## ZMO1739 Signal transduction histidine kinase, LytS, Zymomonas mobilis

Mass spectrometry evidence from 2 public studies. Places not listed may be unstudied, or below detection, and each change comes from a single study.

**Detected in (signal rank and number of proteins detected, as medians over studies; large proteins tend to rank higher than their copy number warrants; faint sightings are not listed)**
• cultured cells; rank 1100 of 1700 (1 study)

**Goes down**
• Zymomonas mobilis ZM4 cultures grown anaerobically; 50% hydrolysate vs minimal medium: 1.9-fold (n=3)
• Zymomonas mobilis ZM4 cultures grown anaerobically; 100% hydrolysate vs minimal medium: 2.5-fold (n=3)